**DIM1 Dimethyladenosine transferase in Saccharomyces cerevisiae**

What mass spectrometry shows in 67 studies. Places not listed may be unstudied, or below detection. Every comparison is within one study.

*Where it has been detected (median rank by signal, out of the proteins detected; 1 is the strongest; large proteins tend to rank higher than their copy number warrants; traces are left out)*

- cultured cells	no. 1300 of 3400 (58 studies, middle half 960 to 1600)

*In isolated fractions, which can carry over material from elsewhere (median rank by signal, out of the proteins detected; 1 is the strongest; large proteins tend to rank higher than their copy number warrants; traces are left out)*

- cultured cells, crude membranes	no. 370 of 3500 (1 study)
- cultured cells, 78,000 g pellet	no. 400 of 2800 (1 study)
- cultured cells, ribosomes	no. 490 of 1900 (1 study)
- cultured cells, nucleus	no. 660 of 3400 (1 study)
- cultured cells, chromatin	no. 760 of 4300 (2 studies, 610 to 900)
- cultured cells, cytosol	no. 730 of 2600 (1 study)
- cultured cells, insoluble fraction	no. 820 of 3200 (1 study)
- cultured cells, 24,000 g pellet	no. 870 of 3400 (1 study)

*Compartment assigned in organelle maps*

- nucleus	yeast cells

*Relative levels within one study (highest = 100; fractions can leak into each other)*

- fractions of cultured cells: crude membranes 100, whole 82, carbonate-washed membranes 31, ER membranes, Rtn1 immunoisolation 15
- fractions of cultured cells: 78,000 g pellet 100, cytosol 60, 24,000 g pellet 47, 1,000 g pellet 47, down to 6,000 g pellet 27

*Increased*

- 0.45 mM H2O2 (15 min) vs untreated, monosome fraction — sucrose gradient fractions of formaldehyde-crosslinked cytoplasmic extracts from Saccharomyces cerevisiae BY4741 cells — 2.6× (n=4)
- 10 mM 3-AT (15 min) vs untreated, monosome fraction — sucrose gradient fractions of formaldehyde-crosslinked cytoplasmic extracts from Saccharomyces cerevisiae BY4741 cells — 2.4× (n=4)
- 30 min recovery vs YPE growth, wild type — Saccharomyces cerevisiae cells — 1.5× (n=3)
- 2 h recovery vs YPE growth, wild type — Saccharomyces cerevisiae cells — 2.3× (n=3)

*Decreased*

- tunicamycin (4 h) vs untreated — wild-type Saccharomyces cerevisiae cells grown in SCD medium — 2× (n=4)
- tunicamycin (4 h) vs untreated, in rpn4 deletion cells — wild-type Saccharomyces cerevisiae cells grown in SCD medium — 1.7× (n=4)
- 46 °C for 30 min vs 25 °C — soluble fraction of Saccharomyces cerevisiae cultures — quantified only in 25 °C (n=3)
- 42 °C for 60 min vs 25 °C, Hsf1-depleted Msn2/4-deleted cells — Saccharomyces cerevisiae cells — quantified only in Mutant soluble 25C (n=3)
- 37 °C for 60 min vs 25 °C, Hsf1-depleted Msn2/4-deleted cells — Saccharomyces cerevisiae cells — 2.8× (n=3)
- Hsf1 depletion with Msn2/Msn4 deletion vs wild type, at 42 °C for 60 min — Saccharomyces cerevisiae cells — quantified only in WT soluble 42C (n=3)
- Hsf1 depletion with Msn2/Msn4 deletion vs control strain, at 42 °C for 30 min — Saccharomyces cerevisiae anchor-away strain cells — 1.6× (n=3)
- 2 ug/ml tunicamycin (3 h) vs untreated — whole-cell homogenate of Saccharomyces cerevisiae (strain SSY122) cells grown in SCD medium — 1.6× (n=3)
- ethanol vs glucose as carbon source, wild type — Saccharomyces cerevisiae cells — 2.8× (n=4)

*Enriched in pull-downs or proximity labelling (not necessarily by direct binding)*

- wild-type uS5-FTP pull-down vs FTP alone — FTP affinity purifications from Saccharomyces cerevisiae cells — quantified only in uS5 wild type (n=4)
- eIF2A-TAP pull-down vs total lysate input — Saccharomyces cerevisiae eIF2A-TAP strain with catalytic-dead Xrn1 (D206A), grown in YPGlu medium — 3.1× (n=6)
- Myc-tagged wild-type Stm1 pull-down vs control pull-down — anti-Myc pull-downs from Saccharomyces cerevisiae cells — quantified only in Stm1 WT (n=3)
- Myc-tagged N-terminal deletion Stm1 pull-down vs control pull-down — anti-Myc pull-downs from Saccharomyces cerevisiae cells — quantified only in Stm1 deltaN (n=3)
- Prp43-TAP pull-down vs untagged control pull-down — TAP pull-downs from Saccharomyces cerevisiae BY4741 cells grown in YPD — 10× (n=4)

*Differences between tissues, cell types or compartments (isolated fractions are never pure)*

- pellet vs supernatant fraction, unstressed — high-speed sedimentation fractions of cross-linked lysate of Saccharomyces cerevisiae cells expressing Myc-tagged Tpk3 — 2× higher (n=3)